Mycobacterium tuberculosis higA1 (Antitoxin HigA1)

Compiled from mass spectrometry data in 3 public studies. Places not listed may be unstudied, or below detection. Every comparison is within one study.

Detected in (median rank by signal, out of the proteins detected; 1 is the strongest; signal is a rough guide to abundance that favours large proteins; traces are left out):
- cultured cells [rank 1400 of 2500 (1 study)]

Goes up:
- Mycobacterium tuberculosis H37Rv cultures in Sauton's medium | zinc-limited vs zinc-replete medium | quantified only in Zn limited (n=3)
- Mycobacterium tuberculosis H37Ra cells grown in 7H9 medium with OADC | corramycin (0.125x MIC, 5 d) vs DMSO | 3x (n=4)